# YBX2 – Y-box-binding protein 2, Homo sapiens

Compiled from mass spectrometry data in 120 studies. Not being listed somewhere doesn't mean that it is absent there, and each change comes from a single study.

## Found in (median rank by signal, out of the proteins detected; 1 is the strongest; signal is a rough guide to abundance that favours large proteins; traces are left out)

- germinal vesicle oocytes [#44 of 6000 (1 study)]
- oocytes [#82 of 1900 (1 study)]
- 2-cell embryo [#190 of 6100 (1 study)]
- Mast97 cells [#270 of 8700 (1 study)]
- KCNR cells [#370 of 8700 (1 study)]
- MAST109 cells [#420 of 8700 (1 study)]
- testis [#350 of 3900 (2 studies, 170 to 520)]
- choroid plexus organoids [#500 of 6300 (1 study)]
- 3D bone model [#720 of 3300 (1 study)]
- MCF7-TR cells [#450 of 1300 (1 study)]
- mammary xenograft tumor (Homo sapiens with Mus musculus) [#1300 of 8100 (1 study)]
- patient-derived tumoroids [#1600 of 6600 (1 study)]
- C-33 A cells [#810 of 1400 (1 study)]
- cancer cell lines [#1900 of 7300 (1 study)]
- endometrium [#1400 of 4000 (1 study)]
- OCI cells [#1200 of 2900 (1 study)]
- anus [#1400 of 2600 (1 study)]
- HK-2 cells (Homo sapiens with Severe acute respiratory syndrome coronavirus 2) [#2000 of 4300 (1 study)]
- adrenal gland [#1800 of 3600 (1 study)]
- 22Rv1 cells [#2500 of 6000 (4 studies, 1500 to 3000)]
- H1299 cells [#2800 of 7500 (2 studies, 1500 to 4100)]
- LS174T cells [#1900 of 3500 (1 study)]
- PANC-1 cells [#3000 of 7800 (3 studies, 2000 to 3200)]
- P12-ICHIKAWA cells [#2000 of 3300 (1 study)]
- T-ALL cells [#3000 of 7500 (1 study)]
- MCF7 and T47D cells [#3000 of 7400 (1 study)]
- PEER cells [#2100 of 3400 (1 study)]
- sperm [#2600 of 5000 (5 studies, 1100 to 3400)]
- MCF-7 cells [#3000 of 6500 (18 studies, middle half 2000 to 3700)]
- T47D cells [#2800 of 5700 (4 studies, 2000 to 3200)]
- prostate cancer cells [#3400 of 8400 (2 studies, 1200 to 5700)]
- OVCAR-8 cells [#3000 of 6000 (3 studies, 1500 to 4200)]
- MDA-MB-468 cells [#3800 of 8800 (2 studies, 3000 to 4600)]
- Huh7 cells (Homo sapiens with Severe acute respiratory syndrome coronavirus 2) [#2600 of 4200 (1 study)]
- A1847 cells [#2800 of 4400 (1 study)]
- SH-SY5Y cells [#3700 of 7300 (4 studies, 310 to 4500)]
- jejunal enteroids [#3500 of 6700 (1 study)]
- A2780 cells [#3100 of 4900 (3 studies, 1500 to 3800)]
- induced pluripotent stem cells [#4000 of 7900 (6 studies, 1500 to 4700)]
- K562 cells [#3900 of 7500 (1 study)]
- LS180 cells [#4800 of 11000 (1 study)]
- Jurkat cells [#4000 of 7500 (3 studies, 2400 to 5500)]
- Caco-2 cells [#3300 of 5200 (1 study)]
- jejunal enterocytes [#3700 of 6200 (1 study)]
- jejunal mucosa [#3800 of 6400 (1 study)]
- SW620 cells [#3600 of 5700 (2 studies, 2100 to 5100)]
- iPSC-derived cardiomyocytes [#5000 of 11000 (1 study)]
- cultured cancer cells [#4600 of 8300 (1 study)]
- SW480 cells [#4600 of 8200 (4 studies, 3200 to 5700)]
- induced hepatocytes [#3900 of 5900 (1 study)]
- pluripotent stem cells [#3900 of 5600 (1 study)]
- cortical organoids [#4200 of 6100 (1 study)]
- SW1463 cells [#5000 of 8600 (1 study)]
- MV4-11 cells [#4800 of 7400 (1 study)]
- COR-L24 cells [#5200 of 8500 (1 study)]
- embryonic stem cells [#4800 of 7200 (1 study)]
- colorectal tumor [#5900 of 10000 (1 study)]
- trophectoderm-like cells [#5600 of 8600 (1 study)]
- D283 Med cells [#6600 of 9600 (1 study)]

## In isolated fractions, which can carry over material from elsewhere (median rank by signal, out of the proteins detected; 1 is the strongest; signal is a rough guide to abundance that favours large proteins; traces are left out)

- Jurkat cells, extracellular vesicles [#360 of 1600 (1 study)]

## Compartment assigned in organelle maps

- nucleus [U2OS cells, NCI-H1568 cells, NCI-H1975 cells, NCI-H2009 cells]

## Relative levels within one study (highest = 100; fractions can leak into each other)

- endometrium cancer cell lines 100, large intestine cancer cell lines 81, bone cancer cell lines 54, ovary cancer cell lines 52, down to thyroid cancer cells 1
- HCC70 cells 100, MCF7 cells 97, LCC2 cells 83, HCC1569 cells 66, down to BT-549 cells 26
- HCC1143 cells 100, T47D cells 73, MCF7 cells 72, HCC38 cells 41, down to BT-20 cells 21
- MDA-MB-453 cells 100, HCC1599 cells 90, HCC1937 cells 51, MDA-MB-468 cells 49, down to HCC2157 cells 20
- RPMI-8402 cells 100, P12-ICHIKAWA cells 35, BE-13 cells 23, A3 cells 22, down to HAL-01 cells 2
- HuH-6 cells 100, SNU-182 cells 23, PLC/PRF/5 cells 6, HuH-1 cells 3
- PANC-1 cells 100, HPAC cells 6
- Huh-6 cells 100, SNU-182 cells 23, PLC/PRF/5 cells 6, HuH-1 cells 3

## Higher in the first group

- long-term zinc treatment vs untreated — human 22Rv1 prostate cancer cells — 2.9× (n=3)
- 22Rv1 prostate cancer cells vs benign RWPE-1 cells, both in MEM — human 22Rv1 prostate cancer cells vs human RWPE-1 benign prostate epithelial cells — 4× (n=3)
- PTGES3 CRISPRi knockdown vs control sgRNA — human 22Rv1 prostate cancer cells expressing CRISPRi — 1.6× (n=3)
- dBET6-resistant vs parental — human A1847 ovarian cancer cells — 1.8× (n=4)
- doxycycline-induced EWSR1-ERG knockdown vs untreated — human EW-3 Ewing sarcoma cells with doxycycline-inducible EWSR1-ERG shRNA — 2.1× (n=3)
- 5 µM FRB44 vs untreated — patient-derived GNS166 glioma stem cells cultured as adherent neural stem cell cultures — quantified only in FRB44 (n=4)
- induced hepatocytes vs iPSCs, both control — induced hepatocytes differentiated from human iPSCs in culture vs human induced pluripotent stem cells — 2.9× (n=5)
- iPSC 201B7 vs parental dermal fibroblasts — human induced pluripotent stem cells 201B7 vs human dermal fibroblasts HDF1388 in culture — quantified only in iPSC (n=3)
- basal-out suspension culture vs Matrigel culture, both in differentiation medium for 6 days — human jejunal enteroids derived from adult stem cells — 2.9× (n=4)
- large cell neuroendocrine carcinoma vs adenocarcinoma — early-stage non-small cell lung cancer tumours — 1.6× (n=10)
- RMC-7977 (168 h) vs DMSO — human PANC-1 pancreatic cancer cells — 1.6× (n=3)
- KSFM vs MEM culture medium in RWPE-1 cells — human RWPE-1 benign prostate epithelial cells — 1.7× (n=3)
- 10 µM TBBPA vs DMSO (8 days) — in vitro differentiated human SGBS adipocytes — 1.9× (n=4)
- 10 µM TCBPA vs DMSO (8 days) — in vitro differentiated human SGBS adipocytes — 2.9× (n=4)
- retinoic acid (7 days) vs vehicle — human SH-SY5Y neuroblastoma cells — quantified only in RA 7 d (n=3)
- differentiated vs undifferentiated, wild type — human SH-SY5Y neuroblastoma cells — 1.7× (n=3)
- FT671 vs DMSO, undifferentiated — human SH-SY5Y neuroblastoma cells — 3.6× (n=3)
- retinoic acid in 10% FBS for 6 days vs undifferentiated — human SH-SY5Y neuroblastoma cells — 3.2× (n=3)
- retinoic acid then retinoic acid plus TPA in 10% FBS for 6 days vs undifferentiated — human SH-SY5Y neuroblastoma cells — 3.4× (n=3)
- retinoic acid then retinoic acid plus TPA in 3% FBS for 6 days vs undifferentiated — human SH-SY5Y neuroblastoma cells — 4.9× (n=3)

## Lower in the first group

- 2-cell embryo vs germinal vesicle oocyte — human oocytes and preimplantation embryos from clinically discarded material — 5.9× (n=2)
- doxycycline-induced EWSR1-FLI1 knockdown vs untreated — human EW-1 Ewing sarcoma cells with doxycycline-inducible EWSR1-FLI1 shRNA — 1.5× (n=3)
- gefitinib-resistant HCC827/GR vs parental HCC827 — human HCC827 lung adenocarcinoma cells — quantified only in HCC827 parental (n=3)
- miR-34a vs negative control siRNA — human HEK293T cells — 1.4× (n=5)
- abasic-modified miR-34a vs negative control siRNA — human HEK293T cells — 1.4× (n=5)
- day 17 of differentiation vs day 0 — human induced pluripotent stem cells differentiated into keratinocytes in culture — 3.4× (n=5)
- passage 0 vs day 17 of differentiation — human induced pluripotent stem cells differentiated into keratinocytes in culture — 1.8× (n=5)
- day 3 of neuronal differentiation vs undifferentiated iPSCs — human KOLF2.1J iPSCs differentiated into neurons in culture — 5.5× (n=5)
- day 7 of neuronal differentiation vs undifferentiated iPSCs — human KOLF2.1J iPSCs differentiated into neurons in culture — 25× (n=5)
- day 10 of neuronal differentiation vs undifferentiated iPSCs — human KOLF2.1J iPSCs differentiated into neurons in culture — 18× (n=5)
- day 14 of neuronal differentiation vs undifferentiated iPSCs — human KOLF2.1J iPSCs differentiated into neurons in culture — 6× (n=5); this study has 2 more such comparisons
- H1N1 (MOI 5, 48 h) vs mock infection — human iPSC-derived (KOLF2.1J) neurons differentiated for 21 days — 1.9× (n=3)
- H1N1 (MOI 5, 5 days) vs mock infection — human iPSC-derived (KOLF2.1J) neurons differentiated for 21 days — 2.9× (n=3)
- HSV-1 (MOI 0.1, 5 days) vs mock infection — human iPSC-derived (KOLF2.1J) neurons differentiated for 21 days — 2.7× (n=3)
- HSV-1 (MOI 1, 5 days) vs mock infection — human iPSC-derived (KOLF2.1J) neurons differentiated for 21 days — 2.1× (n=3)
- day 7 of differentiation vs day 0 iPSCs — human Ff-I01 iPSCs differentiated into hepatocyte-like cells in 2D culture — 2.7× (n=3)
- day 9 of differentiation vs day 0 iPSCs — human Ff-I01 iPSCs differentiated into hepatocyte-like cells in 2D culture — 2.3× (n=3)
- day 11 of differentiation vs day 0 iPSCs — human Ff-I01 iPSCs differentiated into hepatocyte-like cells in 2D culture — 1.9× (n=3)
- day 13 of differentiation vs day 0 iPSCs — human Ff-I01 iPSCs differentiated into hepatocyte-like cells in 2D culture — 2.7× (n=3); this study has 2 more such comparisons
- CTL019 CAR-T cells (3 days) vs no CAR-T cells, non-targeting control — human JeKo-1 mantle cell lymphoma cells with CRISPR activation — 1.6× (n=3)
- long-term estrogen-deprived (LTED) vs parental, both serum-starved and unstimulated — human MCF7 breast cancer cells — 2.6× (n=3)
- tamoxifen-resistant (TAMR) vs parental, both serum-starved and unstimulated — human MCF7 breast cancer cells — 1.7× (n=3)
- long-term estrogen-deprived (LTED) cells in their own estrogen-free medium vs parental cells in normal medium — human MCF7 breast cancer cells — 2× (n=3)
- tamoxifen-resistant (TAMR) cells with 4-hydroxytamoxifen vs parental cells in normal medium — human MCF7 breast cancer cells — 1.5× (n=3)
- long-term estrogen deprivation vs parental regular medium — human MCF7 breast cancer cells — 2.3× (n=3)
- doxycycline-induced EWSR1-FLI1 knockdown vs untreated — human MHH-ES-1 Ewing sarcoma cells with doxycycline-inducible EWSR1-FLI1 shRNA — 3.3× (n=3)
- 4 days vs 0 min of differentiation — human pluripotent stem cells differentiating into cerebral organoids — 1.8× (n=4)
- 8 days vs 0 min of differentiation — human pluripotent stem cells differentiating into cerebral organoids — 2.5× (n=4)
- day 60 vs day 40 — intact dorsal forebrain-enriched telencephalic organoids grown from human H9 embryonic stem cells — 1.3× (n=3)
- hypospermatogenesis vs obstructive azoospermia with normal spermatogenesis — formalin-fixed paraffin-embedded testis biopsies from men with azoospermia — 2.9× (n=9)
- Sertoli cell only syndrome vs obstructive azoospermia with normal spermatogenesis — formalin-fixed paraffin-embedded testis biopsies from men with azoospermia — 5.6× (n=9)

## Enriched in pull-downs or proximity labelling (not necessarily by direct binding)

- anti-BOLL pull-down vs IgG control pull-down — immunoprecipitates from oocyte-like cells differentiated from human H9 embryonic stem cells with BMP4 and BOLL overexpression — 2.6× (n=2)

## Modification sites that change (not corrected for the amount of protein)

- S137 phosphorylation (Q9Y2T7): trametinib (1 µM, 2 h) vs DMSO — human WM239a melanoma cells stably expressing BRAF V600E — 8.8× lower (n=4)
- S189 phosphorylation (Q9Y2T7): vvDD-IL2 vaccinia virus infection vs mock — human PANC-1 pancreatic carcinoma cells — 1.3× lower (n=4)
- S189 phosphorylation (Q9Y2T7): 8 days vs 0 min of differentiation — human pluripotent stem cells differentiating into cerebral organoids — 1.7× lower (n=4)
- S74 phosphorylation (Q9Y2T7): 10% serum (10 min) vs untreated — human BT-474 cells — 17× higher (n=4)
- S74 phosphorylation (Q9Y2T7): vvDD-IL2 vaccinia virus infection vs mock — human PANC-1 pancreatic carcinoma cells — 1.6× higher (n=4)